== NAA20, N-terminal acetyltransferase B complex catalytic subunit NAA20 in Arabidopsis thaliana ==

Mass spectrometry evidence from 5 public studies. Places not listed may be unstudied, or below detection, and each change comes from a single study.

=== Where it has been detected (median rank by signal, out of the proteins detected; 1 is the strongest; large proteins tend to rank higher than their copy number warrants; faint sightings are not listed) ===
- root — rank 3100 of 7800 (2 studies, 2800 to 3400)
- whole plant — rank 5000 of 10000 (1 study)
- seed — rank 5000 of 7800 (1 study)

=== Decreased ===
- lon1-1 mutant vs wild type Col-0, in 8-day-old dark-grown seedlings of Arabidopsis thaliana: 1.8x (n=3)